Cleavage stimulation factor subunit 2 tau variant (CSTF2T), Sus scrofa [F1SD01]

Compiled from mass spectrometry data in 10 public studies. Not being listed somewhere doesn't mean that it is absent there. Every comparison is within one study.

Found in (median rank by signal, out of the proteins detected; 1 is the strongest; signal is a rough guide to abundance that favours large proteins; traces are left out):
• granulosa cells; #1000 of 4300 (1 study)
• pancreas; #2000 of 6500 (2 studies, 1500 to 2500)
• airway leukocytes; #1300 of 2400 (1 study)
• left atrium; #2500 of 5200 (1 study)
• right atrium; #2500 of 5200 (1 study)
• proximal colon; #2100 of 3500 (1 study)
• left ventricle; #2500 of 5000 (1 study)
• pancreatic ductal organoids; #3200 of 8300 (1 study)
• right ventricle; #2500 of 5000 (1 study)
• cecum; #2400 of 3500 (1 study)
• longissimus dorsi muscle; #3200 of 5100 (1 study)
• liver; #3800 of 5600 (1 study)
• pituitary gland; #4100 of 6400 (1 study)